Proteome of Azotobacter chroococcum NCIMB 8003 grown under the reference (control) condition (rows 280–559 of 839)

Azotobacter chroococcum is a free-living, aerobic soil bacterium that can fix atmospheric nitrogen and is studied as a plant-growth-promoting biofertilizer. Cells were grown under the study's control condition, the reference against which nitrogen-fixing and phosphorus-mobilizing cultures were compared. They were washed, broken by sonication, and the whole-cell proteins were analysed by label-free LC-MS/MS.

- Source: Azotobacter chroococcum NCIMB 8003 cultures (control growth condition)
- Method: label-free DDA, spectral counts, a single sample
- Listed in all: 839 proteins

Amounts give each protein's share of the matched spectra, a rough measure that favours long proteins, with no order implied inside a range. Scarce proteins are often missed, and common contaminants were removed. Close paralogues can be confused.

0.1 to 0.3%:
- Leucine--tRNA ligase (leuS)
- Small ribosomal subunit protein uS15 (rpsO)
- Threonine--tRNA ligase (thrS)

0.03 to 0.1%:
- RNA polymerase sigma-54 factor (A0A4R1PQJ2)
- Acetyl-coenzyme A carboxylase carboxyl transferase subunit beta (accD)
- Acetate kinase (ackA)
- Iron-sulfur cluster carrier protein (apbC)
- Acetylglutamate kinase (argB)
- N-acetyl-gamma-glutamyl-phosphate reductase (argC)
- Acetylornithine aminotransferase (argD)
- Argininosuccinate lyase (argH)
- Arginine--tRNA ligase (argS)
- 3-dehydroquinate synthase (aroB)
- Chorismate synthase (aroC)
- Glutaredoxin (Avin_14040)
- UPF0229 protein Avin_46880 (Avin_46880)
- Outer membrane protein assembly factor BamA (bamA)
- Biotin synthase (bioB)
- C-type cytochrome biogenesis protein CcmI (ccmI)
- Cytidylate kinase (cmk)
- 3-demethoxyubiquinol 3-hydroxylase (coq7)
- CRP/FNR family cyclic AMP-dependent transcriptional regulator (crp)
- Translational regulator CsrA (csrA)
- Sulfate adenylyltransferase subunit 2 (cysD)
- Cysteine synthase (cysK)
- 2,3,4,5-tetrahydropyridine-2,6-dicarboxylate N-succinyltransferase (dapD)
- C4-dicarboxylate TRAP substrate-binding protein DctP (dctP)
- ATP-dependent RNA helicase DeaD (deaD)
- GTPase Der (der)
- Beta sliding clamp (dnaN)
- Glyoxalase (elbB)
- Enolase (eno-4)
- GTPase Era (era)
- Iron-sulfur cluster insertion protein ErpA (erpA)
- Outer membrane lipoprotein SlyB (EV691_101158)
- MoxR family ATPase (EV691_101288)
- Nitrogenase-associated protein (EV691_10129)
- Peptidyl-prolyl cis-trans isomerase C (EV691_101348)
- Probable transcriptional regulatory protein EV691_101357 (EV691_101357)
- Uncharacterized protein (EV691_10141)
- 3-oxoacyl-[acyl-carrier-protein] synthase 1 (EV691_1016)
- Rho termination factor N-terminal domain-containing protein (EV691_102156)
- Protein HflC (EV691_102238)
- serine-type D-Ala-D-Ala carboxypeptidase (EV691_102317)
- hydroxymethylpyrimidine kinase (EV691_102362)
- HAD superfamily hydrolase (TIGR01509 family) (EV691_103102)
- nicotinate-nucleotide diphosphorylase (carboxylating) (EV691_103147)
- ornithine decarboxylase (EV691_103158)
- Nucleotide-binding protein EV691_103257 (EV691_103257)
- Peptidase M48-like protein (EV691_10362)
- Glycerate dehydrogenase (EV691_10366)
- pyruvate kinase (EV691_1041)
- Endoribonuclease L-PSP (EV691_104114)
- Homoserine dehydrogenase (EV691_105141)
- Thiol:disulfide interchange protein (EV691_105142)
- Periplasmic chaperone for outer membrane proteins Skp (EV691_10574)
- Putative HNH nuclease YajD (EV691_10612)
- Cbb3-type cytochrome c oxidase subunit (EV691_10687)
- Aminotransferase (EV691_10698)
- Probable transcriptional regulatory protein EV691_107123 (EV691_107123)
- asparagine synthase (glutamine-hydrolyzing) (EV691_107183)
- N-acetyltransferase (EV691_10945)
- DNA starvation/stationary phase protection protein (EV691_10983)
- DUF1022 domain-containing protein (EV691_11020)
- Large ribosomal RNA subunit accumulation protein YceD (EV691_11169)
- Exopolyphosphatase (EV691_11237)
- Peptidyl-prolyl cis-trans isomerase (EV691_113116)
- Superfamily II DNA/RNA helicase (EV691_113120)
- Adenylosuccinate lyase (EV691_11452)
- Thioredoxin reductase (EV691_11463)
- Mobilization protein (EV691_11481)
- Alkyl hydroperoxide reductase subunit F (EV691_11517)
- Tellurium resistance protein TerD (EV691_11573)
- Dienelactone hydrolase (EV691_11589)
- Aminoglycoside phosphotransferase domain-containing protein (EV691_11769)
- Pseudouridine synthase (EV691_11819)
- Bifunctional chorismate mutase/prephenate dehydratase (EV691_11827)
- Spy/CpxP family protein refolding chaperone (EV691_1186)
- Putative nitrogen fixation protein (EV691_12035)
- Nitrogenase molybdenum-iron protein beta chain (EV691_12043)
- Uncharacterized protein (EV691_12047)
- Acyl-CoA hydrolase (EV691_1208)
- Inositol-1-monophosphatase (EV691_12241)
- Cysteine hydrolase (EV691_12363)
- Uncharacterized protein DUF3617 (EV691_1249)
- TIGR00153 family protein (EV691_12522)
- Type II secretion system core protein G (EV691_12532)
- Alpha-glucosidase (EV691_12726)
- Malto-oligosyltrehalose trehalohydrolase (EV691_12814)
- Cytochrome c556 (EV691_13011)
- Plasmid replication DNA-binding protein KfrA (EV691_13810)
- 3-methylmercaptopropionyl-CoA dehydrogenase (EV691_14114)
- Peptidyl-prolyl cis-trans isomerase (EV691_14618)
- Sulfite reductase (NADPH) hemoprotein beta-component (EV691_1498)
- Poly(3-hydroxybutyrate) depolymerase (EV691_1587)
- Amidohydrolase 3 domain-containing protein (EV691_1603)
- Periplasmic chaperone PpiD (EV691_1654)
- Pyruvate kinase (EV691_1761)
- Biopolymer transport protein ExbD (exbD)
- 3-hydroxydecanoyl-[acyl-carrier-protein] dehydratase (fabA)
- 3-ketoacyl-CoA thiolase (fadA)
- 2Fe-2S ferredoxin (fdx)
- Bifunctional protein FolD (folD)
- Cell division protein FtsA (ftsA)
- ATP-dependent zinc metalloprotease FtsH (ftsH)
- NADP-dependent succinate-semialdehyde dehydrogenase (gabD)
- aminomethyltransferase (gcvT)
- Carbonic anhydrase (GKQ51_00155)
- Tetratricopeptide repeat protein (GKQ51_00225)
- TIM44-like domain-containing protein (GKQ51_00365)
- Flavodoxin (GKQ51_00725)
- Molybdenum storage protein subunit alpha (GKQ51_01485)
- D-2-hydroxyglutarate dehydrogenase (GKQ51_01955)
- Histidinol-phosphatase (GKQ51_01985)
- Alginate lyase family protein (GKQ51_02655)
- NAD(P)H-dependent oxidoreductase (GKQ51_02730)
- CBS domain-containing protein (GKQ51_03030)
- Transcriptional regulator (GKQ51_03125)
- AAA family ATPase (GKQ51_03490)
- Metal ABC transporter ATPase (GKQ51_03705)
- D-lactate dehydrogenase (cytochrome) (GKQ51_04020)
- Tetratricopeptide repeat protein (GKQ51_04560)
- Z-ring associated protein G (GKQ51_05400)
- Folate-binding protein YgfZ (GKQ51_05705)
- Universal stress protein (GKQ51_07455)
- Superoxide dismutase (GKQ51_07570)
- 3-hydroxyisobutyryl-CoA hydrolase (GKQ51_08485)
- Phospho-2-dehydro-3-deoxyheptonate aldolase (GKQ51_08935)
- Probable ATP-binding protein YbiT (GKQ51_11945)
- DUF3144 domain-containing protein (GKQ51_13970)
- Protein YjdM (GKQ51_13995)
- DUF2059 domain-containing protein (GKQ51_14990)
- Imelysin (GKQ51_15630)
- MBL fold metallo-hydrolase (GKQ51_15895)
- Threonine synthase (GKQ51_16345)
- Ancillary SecYEG translocon subunit (GKQ51_16655)
- Tellurite resistance TerB family protein (GKQ51_17765)
- Efflux RND transporter periplasmic adaptor subunit (GKQ51_18030)
- Universal stress protein (GKQ51_18655)
- Biotin carboxyl carrier protein of acetyl-CoA carboxylase (GKQ51_18720)
- DUF3450 domain-containing protein (GKQ51_18920)
- Probable ATP-binding protein YheS (GKQ51_19910)
- Cytochrome c5 family protein (GKQ51_20100)
- DUF3141 domain-containing protein (GKQ51_20500)
- Dihydroorotase (GKQ51_20770)
- Efflux transporter outer membrane subunit (GKQ51_21340)
- Uncharacterized protein (GKQ51_21660)
- Uncharacterized protein (GKQ51_21690)
- AlgP family protein (GKQ51_22235)
- DNA binding protein (GKQ51_23290)
- Glucokinase (glk)
- Phosphoglucosamine mutase (glmM)
- Glutamine--fructose-6-phosphate aminotransferase [isomerizing] (glmS)
- Bifunctional protein GlmU (glmU)
- Glutamine--tRNA ligase (glnS)
- Glycine--tRNA ligase alpha subunit (glyQ)
- GDP-mannose 4,6-dehydratase (gmd)
- Glutathione reductase (gorA)
- 2,3-bisphosphoglycerate-independent phosphoglycerate mutase (gpmI)
- Glutathione synthetase (gshB)
- Glutathione transferase GstA (gstA)
- DNA gyrase subunit B (gyrB)
- Aldehyde dehydrogenase (HA520_01080)
- Lytic murein transglycosylase (HA520_01225)
- Alginate biosynthesis protein AlgX (HA520_01995)
- mannuronan 5-epimerase (HA520_02000)
- NAD(P)/FAD-dependent oxidoreductase (HA520_02355)
- Ferredoxin--NADP reductase (HA520_04320)
- Peptidoglycan DD-metalloendopeptidase family protein (HA520_04390)
- Peptidyl-prolyl cis-trans isomerase (HA520_05520)
- PspA/IM30 family protein (HA520_06995)
- VWA domain-containing protein (HA520_07220)
- Virulence factor (HA520_07230)
- Breakpoint cluster region protein (HA520_07245)
- Gamma carbonic anhydrase family protein (HA520_07555)
- DUF883 domain-containing protein (HA520_09235)
- CoA ester lyase (HA520_09670)
- Phosphate ABC transporter ATP-binding protein (HA520_11230)
- Uridine kinase (HA520_11510)
- ATP-dependent zinc protease (HA520_11740)
- Alpha/beta fold hydrolase (HA520_13190)
- 2-octaprenyl-3-methyl-6-methoxy-1,4-benzoquinol hydroxylase (HA520_15525)
- Gluconokinase (HA520_16470)
- Ribonucleoside-diphosphate reductase subunit beta (HA520_17880)
- Insulinase family protein (HA520_18865)
- Alginate biosynthesis transcriptional regulatory protein AlgB (HA520_19070)
- NADP-dependent glyceraldehyde-3-phosphate dehydrogenase (HA520_20060)
- Membrane integrity-associated transporter subunit PqiC (HA520_20830)
- Glutamate-1-semialdehyde 2,1-aminomutase (hemL)
- Coproporphyrinogen-III oxidase (hemN)
- Histidinol dehydrogenase (hisD)
- Imidazole glycerol phosphate synthase subunit HisF (hisF)
- ATP phosphoribosyltransferase (hisG)
- Histidine--tRNA ligase (hisS)
- ATP phosphoribosyltransferase regulatory subunit (hisZ)
- Integration host factor subunit alpha (ihfA)
- L-threonine dehydratase (ilvA)
- Acetolactate synthase small subunit (ilvN)
- 4-hydroxy-3-methylbut-2-en-1-yl diphosphate synthase (flavodoxin) (ispG)
- Catalase-peroxidase (katG)
- 2-dehydro-3-deoxyphosphooctonate aldolase (kdsA)
- 3-isopropylmalate dehydratase small subunit (leuD)
- Lipoyl synthase (lipA)
- Lon protease (lon)
- Lipopolysaccharide export system protein LptA (lptA)
- UDP-3-O-acyl-N-acetylglucosamine deacetylase (lpxC)
- Diaminopimelate decarboxylase (lysA)
- Methionine--tRNA ligase (metG)
- Methionine synthase (metH)
- Outer membrane lipid asymmetry maintenance protein MlaD (mlaD)
- UDP-N-acetylmuramate--L-alanyl-gamma-D-glutamyl-meso-2,6-diaminoheptandioate ligase (mpl)
- Mechanosensitive channel MscK (mscK)
- UDP-N-acetylmuramoyl-L-alanyl-D-glutamate--2,6-diaminopimelate ligase (murE)
- UDP-N-acetylmuramoyl-tripeptide--D-alanyl-D-alanine ligase (murF)
- DNA mismatch repair protein MutS (mutS)
- Beta-hexosaminidase (nagZ)
- Fe/S biogenesis protein NfuA (nfuA)
- Nitrogenase protein alpha chain (nifD)
- Na(+)-translocating NADH-quinone reductase subunit C (nqrC)
- Na(+)-translocating NADH-quinone reductase subunit F (nqrF)
- DNA-binding transcriptional regulator NtrC (ntrC)
- NADH-quinone oxidoreductase subunit B (nuoB)
- NADH-quinone oxidoreductase subunit E (nuoE)
- NADH-quinone oxidoreductase subunit I (nuoI)
- Transcription antitermination protein NusB (nusB)
- Transcription termination/antitermination protein NusG (nusG)
- Glucans biosynthesis protein G (opgG)
- Pantothenate synthetase (panC)
- Pyridoxine/pyridoxamine 5'-phosphate oxidase (pdxH)
- Pyridoxine 5'-phosphate synthase (pdxJ)
- Aminopeptidase N (pepN)
- Class I poly(R)-hydroxyalkanoic acid synthase (phaC)
- Phenylalanine--tRNA ligase alpha subunit (pheS)
- Proline iminopeptidase (pip)
- Metalloprotease PmbA (pmbA)
- DNA polymerase I (polA)
- Phosphoenolpyruvate carboxylase (ppc)
- Peptide chain release factor 2 (prfB)
- oligopeptidase A (prlC)
- Gamma-glutamyl phosphate reductase (proA)
- Glutamate 5-kinase (proB)
- 2-methylisocitrate lyase (prpB)
- Citrate synthase (prpC)
- Phosphoribosylaminoimidazole-succinocarboxamide synthase (purC)
- Phosphoribosylamine--glycine ligase (purD)
- Amidophosphoribosyltransferase (purF)
- Phosphoribosylformylglycinamidine synthase (purL)
- Formate-dependent phosphoribosylglycinamide formyltransferase (purT)
- Recombination-associated protein RdgC (rdgC)
- ATP-dependent RNA helicase RhlE (rhlE)
- GTP cyclohydrolase-2 (ribA)
- 3,4-dihydroxy-2-butanone 4-phosphate synthase (ribB)
- Ribosome modulation factor (rmf)
- Ribonuclease PH (rph)
- Ribose-5-phosphate isomerase A (rpiA)
- Large ribosomal subunit protein bL19 (rplS)
- Large ribosomal subunit protein bL20 (rplT)
- Large ribosomal subunit protein uL23 (rplW)
- Large ribosomal subunit protein bL25 (rplY)
- Large ribosomal subunit protein uL30 (rpmD)
- Large ribosomal subunit protein bL32 (rpmF)
- RNA polymerase sigma factor (rpoE)
- Small ribosomal subunit protein uS9 (rpsI)
- Small ribosomal subunit protein bS18 (rpsR)
- 4-hydroxy-4-methyl-2-oxoglutarate aldolase (rraA)
- Protein-export protein SecB (secB)
- Superoxide dismutase (sodB)
- Transaldolase (tal)
- Thiazole synthase (thiG)
- Homoserine kinase (thrB)
- Metalloprotease TldD (tldD)
- Tol-Pal system protein TolB (tolB)
- Tryptophan synthase alpha chain (trpA)
- Indole-3-glycerol phosphate synthase (trpC)
- Ubiquinone/menaquinone biosynthesis C-methyltransferase UbiE (ubiE)
- Ubiquinone biosynthesis accessory factor UbiK (ubiK)
- Uracil phosphoribosyltransferase (upp)
- ATP-binding protein Uup (uup)
- Sec translocon accessory complex subunit YajC (yajC)
- Cell division protein ZapE (zapE)